Homo sapiens SCP2 (Sterol carrier protein 2) (entries 1 to 287 of 1148)

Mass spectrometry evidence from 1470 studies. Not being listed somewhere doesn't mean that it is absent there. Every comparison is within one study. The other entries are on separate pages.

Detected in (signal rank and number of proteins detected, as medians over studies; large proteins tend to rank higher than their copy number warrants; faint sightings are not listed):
- Huh7 cells (Homo sapiens with MERS coronavirus) | rank 44 of 6900 (1 study)
- liver spheroids | rank 46 of 3700 (2 studies, 11 to 80)
- Huh7 cells (Homo sapiens with SARS coronavirus) | rank 70 of 6500 (1 study)
- mesangial cells | rank 130 of 6800 (1 study)
- hepatocyte spheroids | rank 91 of 3200 (3 studies, 38 to 160)
- N/TERT-1 keratinocytes | rank 140 of 6900 (1 study)
- NUGC-4 cells | rank 85 of 2300 (1 study)
- hepatocytes | rank 110 of 3500 (7 studies, 67 to 180)
- jejunal enterocytes | rank 160 of 6200 (1 study)
- valve interstitial cells | rank 170 of 7600 (1 study)
- liver | rank 140 of 4700 (20 studies, middle half 110 to 180)
- Hs 578T cells | rank 160 of 5600 (2 studies, 120 to 190)
- osteoblasts | rank 190 of 7100 (1 study)
- OV231 cells | rank 200 of 7200 (1 study)
- VL-17A cells | rank 180 of 6100 (1 study)
- intestinal organoid monolayers (Homo sapiens with microbial community) | rank 190 of 6300 (1 study)
- primary hepatocytes | rank 170 of 4900 (3 studies, 150 to 340)
- cancer-associated fibroblasts | rank 210 of 6700 (2 studies, 200 to 220)
- hepatic stellate cells | rank 210 of 6400 (1 study)
- prostate cancer cells | rank 220 of 7100 (3 studies, 180 to 410)
- pericytes (Homo sapiens with Severe acute respiratory syndrome coronavirus 2) | rank 220 of 6500 (1 study)
- Hep3B2.1-7 cells | rank 220 of 6600 (1 study)
- OVCAR-3 cells | rank 240 of 7300 (3 studies, 200 to 660)
- PEO1 cells | rank 240 of 6300 (1 study)
- SaOS-2 cells | rank 230 of 5400 (2 studies, 59 to 410)
- NCI-H660 cells | rank 310 of 9500 (1 study)
- low-grade serous ovarian carcinoma cell lines | rank 240 of 5500 (1 study)
- MRC-5 cells (Homo sapiens with Simian adenovirus Y25 with Severe acute respiratory syndrome coronavirus 2) | rank 260 of 5900 (1 study)
- pericytes (Homo sapiens with Human immunodeficiency virus 1 with Severe acute respiratory syndrome coronavirus 2) | rank 280 of 6500 (1 study)
- pancreatic ductal adenocarcinoma xenograft (Homo sapiens with Mus musculus) | rank 180 of 2800 (1 study)
- SK-BR-3 cells | rank 260 of 5600 (3 studies, 170 to 980)
- astrocytes (Homo sapiens with Severe acute respiratory syndrome coronavirus 2) | rank 270 of 5600 (1 study)
- HepaRG cells | rank 170 of 2200 (3 studies, 98 to 230)
- astrocytes (Homo sapiens with Human immunodeficiency virus 1 with Severe acute respiratory syndrome coronavirus 2) | rank 270 of 5600 (1 study)
- MCF7 and T47D cells | rank 320 of 7400 (1 study)
- fibroblasts (Homo sapiens with Human betaherpesvirus 5) | rank 310 of 6900 (1 study)
- THP-1 macrophages (Homo sapiens with Vaccinia virus) | rank 310 of 7200 (1 study)
- proximal tubular epithelial cells | rank 300 of 6400 (1 study)
- LNCaP AI cells | rank 310 of 6700 (1 study)
- HFFF-TERT fibroblasts (Homo sapiens with Human betaherpesvirus 5) | rank 320 of 7000 (2 studies, 290 to 340)
- cardiac endothelial cells | rank 360 of 8400 (1 study)
- cholangiocytes | rank 340 of 7500 (1 study)
- lung endothelial cells | rank 360 of 8500 (1 study)
- kidney endothelial cells | rank 370 of 8500 (1 study)
- JJN-3 cells | rank 380 of 8400 (1 study)
- KM12C cells | rank 340 of 6800 (1 study)
- Flp-In T-REx 293 cells | rank 390 of 8300 (1 study)
- brain endothelial cells | rank 390 of 8500 (1 study)
- jejunal mucosa | rank 340 of 6400 (1 study)
- liver endothelial cells | rank 390 of 8400 (1 study)
- MKN45 cells | rank 210 of 2400 (1 study)
- blood outgrowth endothelial cells | rank 400 of 8300 (1 study)
- colon goblet cells | rank 370 of 6800 (1 study)
- SF188 cells | rank 240 of 2800 (1 study)
- endothelial colony forming cells | rank 410 of 8300 (1 study)
- HCA2 fibroblasts | rank 200 of 2000 (1 study)
- LNCaP cells | rank 330 of 5000 (8 studies, middle half 290 to 490)
- RH36 cells | rank 300 of 4300 (1 study)
- BJ fibroblasts | rank 230 of 2500 (1 study)
- induced hepatocytes | rank 360 of 5900 (1 study)
- Panc 10.05 cells | rank 350 of 5500 (1 study)
- THP-1 cells (Homo sapiens with Semliki Forest virus) | rank 340 of 4900 (1 study)
- differentiated neurons | rank 270 of 3200 (1 study)
- THP-1 macrophages | rank 270 of 3200 (11 studies, middle half 220 to 430)
- HFFF-TERT fibroblasts (Homo sapiens with human cytomegalovirus) | rank 370 of 5800 (1 study)
- HFF-1 cells (Homo sapiens with Human betaherpesvirus 5) | rank 340 of 5100 (1 study)
- pericytes | rank 390 of 6500 (1 study)
- LGG275 astrocytoma cells | rank 350 of 5300 (1 study)
- pancreatic β-like cell spheroids | rank 240 of 2400 (1 study)
- KM12SM cells | rank 400 of 6700 (1 study)
- THP-1 cells (Homo sapiens with Mycobacterium marinum) | rank 280 of 3100 (1 study)
- C3A cells | rank 290 of 3400 (1 study)
- aortic endothelial cells | rank 390 of 6100 (2 studies, 390 to 400)
- Hs68 cells | rank 170 of 1200 (1 study)
- HEK293T cells (Homo sapiens with Severe acute respiratory syndrome coronavirus 2) | rank 370 of 5200 (1 study)
- iPSC-derived astrocytes (Homo sapiens with JC polyomavirus) | rank 440 of 7600 (1 study)
- prostate tumor orthograft (Homo sapiens with Mus musculus) | rank 280 of 3000 (1 study)
- BPH1 cells | rank 210 of 1600 (1 study)
- CaOV3 cells | rank 370 of 5000 (1 study)
- kidney tubulointerstitium | rank 430 of 6800 (1 study)
- pheochromocytoma cells | rank 320 of 3600 (1 study)
- stem cell-derived islets | rank 360 of 4700 (1 study)
- nasal epithelium ALI culture | rank 350 of 4300 (1 study)
- ileum | rank 320 of 3500 (1 study)
- teratoma | rank 310 of 3400 (1 study)
- BT-549 cells | rank 410 of 5900 (4 studies, 120 to 620)
- pancreatic duct-like organoids | rank 390 of 5200 (2 studies, 260 to 510)
- SET-2 cells | rank 420 of 5900 (1 study)
- NCI-H929 cells | rank 500 of 8500 (1 study)
- NCI-H292 cells | rank 240 of 2000 (1 study)
- gastric cancer cell lines | rank 470 of 7500 (1 study)
- OV81.2 cells | rank 460 of 7200 (1 study)
- ARPE-19 cells | rank 450 of 6600 (2 studies, 340 to 560)
- TT cells | rank 500 of 8100 (1 study)
- bladder cancer cell lines | rank 390 of 4900 (1 study)
- Huh7 cells (Homo sapiens with Severe acute respiratory syndrome coronavirus 2) | rank 430 of 5900 (2 studies, 160 to 690)
- nasal epithelium ALI culture (Homo sapiens with Severe acute respiratory syndrome coronavirus 2) | rank 370 of 4300 (1 study)
- Calu-3 cells | rank 480 of 7400 (2 studies, 280 to 690)
- differentiated neural progenitor cells | rank 430 of 5900 (1 study)
- 22Rv1 cells | rank 400 of 5100 (9 studies, middle half 370 to 920)
- buccal epithelial cells | rank 120 of 440 (1 study)
- Flp-In 293 cells | rank 500 of 7700 (1 study)
- iPSC-derived neuronal cells | rank 500 of 7600 (1 study)
- SNU-C5 cells (Homo sapiens with Escherichia coli) | rank 550 of 9100 (1 study)
- SNU-C5 cells | rank 520 of 8000 (1 study)
- testis | rank 360 of 3900 (2 studies, 230 to 490)
- ME-1 cells | rank 440 of 5800 (1 study)
- pancreatic cancer cell lines | rank 340 of 3500 (1 study)
- fibroblasts (Homo sapiens with human cytomegalovirus) | rank 480 of 6600 (1 study)
- MDA-MB-468 cells | rank 440 of 5600 (5 studies, 200 to 720)
- LX-2 cells | rank 500 of 7300 (2 studies, 310 to 700)
- AC16 cells | rank 480 of 6500 (2 studies, 460 to 500)
- MRC-5 cells | rank 410 of 4700 (2 studies, 240 to 580)
- skin-derived mast cells | rank 380 of 4100 (1 study)
- iPSC-derived retinal pigment epithelium | rank 520 of 7600 (1 study)
- 1411H cells | rank 280 of 2100 (1 study)
- dermal fibroblasts | rank 440 of 5300 (10 studies, middle half 360 to 570)
- T-ALL cells | rank 420 of 4800 (2 studies, 250 to 590)
- NCI-H1568 cells | rank 520 of 7200 (1 study)
- adipocytes | rank 370 of 3700 (2 studies, 290 to 460)
- THP-1 cells | rank 410 of 4400 (18 studies, middle half 330 to 570)
- iPSC-derived macrophages | rank 410 of 4500 (4 studies, 310 to 520)
- synovial fibroblasts | rank 390 of 4100 (2 studies, 160 to 620)
- enteroids | rank 500 of 6300 (1 study)
- GP2d cells | rank 490 of 6200 (1 study)
- PC-3 cells | rank 480 of 5800 (10 studies, middle half 330 to 850)
- HSMM-C3 cells | rank 400 of 4100 (1 study)
- LPS141 cells | rank 510 of 6600 (1 study)
- SKOV3-IP1 cells | rank 500 of 6300 (1 study)
- SKM-1 cells | rank 490 of 6000 (1 study)
- AML cells | rank 490 of 6000 (3 studies, 290 to 560)
- SNU-423 cells | rank 520 of 6600 (1 study)
- 293T cells (Homo sapiens with Severe acute respiratory syndrome coronavirus 2) | rank 560 of 7600 (1 study)
- JHOC-5 cells | rank 530 of 6900 (2 studies, 390 to 670)
- H441 cells | rank 560 of 7600 (3 studies, 520 to 900)
- LS180 cells | rank 670 of 11000 (1 study)
- BT-474 cells | rank 490 of 5800 (4 studies, 220 to 750)
- luminal progenitor cells | rank 490 of 5800 (1 study)
- Huh7 cells | rank 540 of 6900 (13 studies, middle half 300 to 930)
- liver metastasis | rank 540 of 7000 (1 study)
- intestinal epithelial cell monolayers | rank 480 of 5500 (1 study)
- jejunal enteroids | rank 540 of 6700 (1 study)
- tumor-associated macrophages | rank 450 of 4700 (2 studies, 86 to 810)
- LP-1 cells | rank 590 of 8100 (1 study)
- OPM-2 cells | rank 590 of 8100 (1 study)
- HEK293 Flp-In cells | rank 610 of 8400 (1 study)
- lymphoma cell lines | rank 630 of 9100 (1 study)
- urothelial tumor cells | rank 410 of 3700 (1 study)
- trophectoderm stem cells | rank 360 of 3000 (1 study)
- Calu-3 cells (Homo sapiens with Severe acute respiratory syndrome coronavirus 2) | rank 570 of 7400 (4 studies, 420 to 720)
- esophagus | rank 450 of 4600 (4 studies, 320 to 1700)
- hepatocyte-like cells | rank 380 of 3300 (1 study)
- osteosarcoma cells | rank 560 of 7100 (1 study)
- brown adipocytes | rank 370 of 3100 (1 study)
- ReN-derived astrocytes | rank 320 of 2300 (1 study)
- KURAMOCHI cells | rank 480 of 5100 (1 study)
- ML-2 cells | rank 510 of 5800 (1 study)
- MD55A3 cells | rank 590 of 7700 (1 study)
- microglia | rank 580 of 7200 (1 study)
- UMRC-2 cells | rank 330 of 2400 (1 study)
- monocyte-derived macrophages | rank 420 of 3900 (10 studies, middle half 320 to 750)
- pancreatic stellate cells | rank 350 of 2600 (2 studies, 240 to 460)
- synovial membrane | rank 570 of 7000 (1 study)
- HFFF-TERT fibroblasts | rank 570 of 6900 (2 studies, 490 to 650)
- iPSC-derived astrocytes | rank 570 of 6800 (4 studies, 59 to 1000)
- colorectal cancer organoids | rank 470 of 4600 (4 studies, 200 to 780)
- hepatic progenitor cells | rank 410 of 3400 (1 study)
- skin fibroblasts | rank 440 of 3900 (8 studies, middle half 380 to 670)
- HBLAK cells | rank 350 of 2400 (1 study)
- epidermis of skin equivalent | rank 430 of 3700 (1 study)
- transplanted colon organoids | rank 490 of 4700 (1 study)
- iPSC-derived microglia | rank 490 of 4800 (4 studies, 370 to 800)
- SK-N-SH cells (Homo sapiens with Severe acute respiratory syndrome coronavirus 2) | rank 490 of 4600 (1 study)
- HCC1937 cells | rank 460 of 4100 (1 study)
- kidney cortex | rank 490 of 4600 (2 studies, 390 to 590)
- KYSE-270 cells | rank 660 of 8300 (1 study)
- CD34+ hematopoietic stem/progenitor cells | rank 610 of 7000 (1 study)
- testicular peritubular cells | rank 370 of 2600 (2 studies, 350 to 380)
- terminal ileum | rank 280 of 1500 (1 study)
- Huh-7 Lunet cells | rank 380 of 2700 (1 study)
- Expi293F cells | rank 420 of 3400 (1 study)
- MEG-01 cells | rank 620 of 7300 (2 studies, 360 to 890)
- QBI-293 cells | rank 610 of 7000 (1 study)
- KGN cells | rank 470 of 4100 (3 studies, 460 to 600)
- skin organoid epidermis | rank 620 of 7100 (1 study)
- EBC-1 cells | rank 520 of 5000 (2 studies, 370 to 670)
- BT40 cells | rank 500 of 4600 (1 study)
- HMC3 cells | rank 670 of 8100 (2 studies, 480 to 860)
- HFFF-TERT fibroblasts (Homo sapiens with Vaccinia virus) | rank 620 of 6900 (2 studies, 550 to 690)
- VCaP cells | rank 590 of 6300 (2 studies, 420 to 750)
- SK-OV-3 cells | rank 440 of 3400 (6 studies, 120 to 870)
- coronary artery endothelial cells | rank 470 of 3900 (4 studies, 400 to 500)
- RPMI-8226 cells | rank 520 of 4900 (3 studies, 450 to 1200)
- blood serum | rank 270 of 1300 (1 study)
- skeletal muscle myotubes | rank 440 of 3400 (2 studies, 410 to 470)
- SU.86.86 cells | rank 670 of 7900 (1 study)
- A549-hACE2 cells | rank 620 of 6700 (1 study)
- ALL-SIL cells | rank 440 of 3300 (1 study)
- myospheres | rank 380 of 2500 (1 study)
- MM.1S cells | rank 580 of 5600 (8 studies, middle half 530 to 840)
- cytotrophoblast progenitor cells | rank 420 of 2900 (1 study)
- HFF-1 cells | rank 530 of 4700 (4 studies, 400 to 830)
- BeWo b30 cells | rank 500 of 4000 (1 study)
- PL-21 cells | rank 590 of 5700 (1 study)
- motor cortex | rank 430 of 3000 (1 study)
- pancreatic tumor epithelium | rank 440 of 3200 (1 study)
- MV4-11 cells | rank 640 of 6700 (5 studies, 600 to 980)
- cultured cancer cells | rank 720 of 8300 (1 study)
- limbal epithelial stem cells | rank 510 of 4100 (1 study)
- hTERT RPE-1 cells | rank 670 of 7100 (3 studies, 520 to 2300)
- articular chondrocytes | rank 680 of 7200 (1 study)
- breast cell lines | rank 390 of 2300 (1 study)
- mature monocyte-derived dendritic cells | rank 490 of 3800 (1 study)
- HT-29 cells | rank 680 of 7100 (6 studies, 390 to 1800)
- vertebra bone marrow | rank 590 of 5400 (1 study)
- HepG2 cells | rank 620 of 5800 (21 studies, middle half 420 to 870)
- monocyte-derived mature dendritic cells | rank 510 of 3900 (1 study)
- giant cell tumor of bone cells | rank 680 of 7000 (1 study)
- mature monocyte-derived dendritic cells (Homo sapiens with human herpesvirus 2) | rank 510 of 3800 (1 study)
- fibroblasts | rank 620 of 5700 (6 studies, 230 to 850)
- fibroblasts (Homo sapiens with Murine respirovirus) | rank 710 of 7300 (1 study)
- MOLM-13 cells | rank 630 of 5800 (3 studies, 570 to 930)
- EA.hy926 cells | rank 740 of 7900 (2 studies, 370 to 1100)
- CD4+ T cells | rank 730 of 7700 (3 studies, 340 to 1400)
- U937 cells | rank 610 of 5400 (6 studies, 470 to 1700)
- MEL202 R625G-DEG cells | rank 740 of 7900 (1 study)
- SK-MEL-28 cells | rank 700 of 7000 (2 studies, 600 to 790)
- LM2 cells | rank 720 of 7400 (1 study)
- head and neck squamous cell carcinoma tumor | rank 810 of 9200 (1 study)
- SW48 cells | rank 490 of 3400 (1 study)
- AGS cells | rank 620 of 5300 (3 studies, 500 to 1100)
- Jurkat cells | rank 640 of 5600 (19 studies, middle half 530 to 780)
- HFF-1 cells (Homo sapiens with Monkeypox virus) | rank 470 of 3000 (1 study)
- Ishikawa cells | rank 620 of 5400 (2 studies, 500 to 740)
- A431 cells | rank 670 of 6200 (4 studies, 660 to 930)
- granulosa cells | rank 540 of 4000 (4 studies, 150 to 1000)
- A549-hACE2 cells (Homo sapiens with Severe acute respiratory syndrome coronavirus 2) | rank 700 of 6700 (1 study)
- cancer cell lines | rank 710 of 6900 (2 studies, 660 to 770)
- EOL-1 cells | rank 660 of 5900 (1 study)
- mature monocyte-derived dendritic cells (Homo sapiens with human herpesvirus 1) | rank 530 of 3800 (1 study)
- mammary epithelial and breast cancer cell lines | rank 560 of 4300 (1 study)
- retinal pigment epithelium | rank 730 of 7100 (1 study)
- A549 cells (Homo sapiens with Simian adenovirus Y25 with Severe acute respiratory syndrome coronavirus 2) | rank 690 of 6400 (1 study)
- cervical squamous cell carcinoma cells | rank 690 of 6300 (1 study)
- pelvis bone marrow | rank 640 of 5500 (1 study)
- colon mucosa | rank 530 of 3700 (4 studies, 430 to 630)
- alveolar type 2 epithelial cells | rank 440 of 2600 (1 study)
- blastocyst | rank 660 of 5800 (1 study)
- HFE145 cells | rank 430 of 2400 (1 study)
- monocyte-derived mature dendritic cells (Homo sapiens with Human alphaherpesvirus 2) | rank 550 of 3900 (1 study)
- HUVEC | rank 680 of 6000 (7 studies, 300 to 1400)
- SW620 cells | rank 710 of 6500 (5 studies, 580 to 880)
- hCMEC/D3 cells | rank 650 of 5500 (2 studies, 620 to 690)
- patient-derived glioblastoma cells | rank 560 of 4100 (1 study)
- PNT1A cells | rank 640 of 5300 (1 study)
- bone marrow mesenchymal stem cells | rank 560 of 4000 (3 studies, 510 to 710)
- CuFi-5 cells | rank 540 of 3700 (1 study)
- liver sinusoidal endothelial cells | rank 740 of 6800 (1 study)
- HL-60 cells | rank 550 of 3800 (5 studies, 340 to 1400)
- mesenchymal stem cells | rank 620 of 4800 (4 studies, 420 to 770)
- urothelial tumoroids | rank 550 of 3800 (1 study)
- T47D cells | rank 590 of 4300 (8 studies, middle half 450 to 690)
- bile duct | rank 610 of 4600 (1 study)
- Mono-Mac-6 cells | rank 700 of 6000 (1 study)
- outer foreskin | rank 220 of 600 (1 study)
- DKFZ-BT66 cells | rank 680 of 5700 (1 study)
- SK-N-SH cells | rank 520 of 3300 (1 study)
- Huh7 cells (Homo sapiens with Dengue virus) | rank 390 of 1800 (1 study)
- CCRF-CEM cells | rank 550 of 3600 (1 study)
- RD cells | rank 800 of 7700 (2 studies, 640 to 960)
- chorionic villus | rank 240 of 680 (1 study)
- Panc-1 cells | rank 670 of 5300 (9 studies, middle half 580 to 810)
- U1 cells (Homo sapiens with Human immunodeficiency virus 1) | rank 730 of 6400 (1 study)
- low-density neutrophils | rank 520 of 3200 (1 study)
- vertebra | rank 700 of 5700 (1 study)
- NCH82 cells | rank 470 of 2600 (1 study)
- kidney tubular epithelial cells | rank 890 of 9200 (1 study)
- cardiac fibroblasts | rank 520 of 3200 (2 studies, 390 to 660)
- gingival epithelial cells | rank 310 of 1100 (1 study)
- ascending colon | rank 440 of 2300 (1 study)
- iPSC-derived neural cells | rank 850 of 8300 (1 study)
- pancreatic tumor | rank 670 of 5100 (4 studies, 530 to 1000)
- glioblastoma tumor | rank 520 of 3100 (1 study)
- A1847 cells | rank 620 of 4400 (1 study)
- inner annulus fibrosus | rank 290 of 970 (1 study)
- Caco-2 cells (Homo sapiens with Severe acute respiratory syndrome coronavirus 2) | rank 670 of 5100 (4 studies, 400 to 1200)
- MM6 cells | rank 720 of 5900 (1 study)